Title: PP_4961 – Lipoprotein, putative in Pseudomonas putida

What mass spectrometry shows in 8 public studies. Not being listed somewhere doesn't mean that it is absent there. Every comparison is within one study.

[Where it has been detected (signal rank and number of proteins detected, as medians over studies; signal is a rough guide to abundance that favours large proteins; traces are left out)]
* cultured cells [rank 1300 of 2100 (7 studies, 860 to 1700)]

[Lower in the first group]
* Pseudomonas putida KT2440 strain HGL0500 cultured in M9 glucose medium | isoprenol vs no isoprenol | 2.8-fold (n=3)
* Pseudomonas putida KT2440 engineered strain 2595 | 48 h vs 8 h in tubes | 2.5-fold (n=3)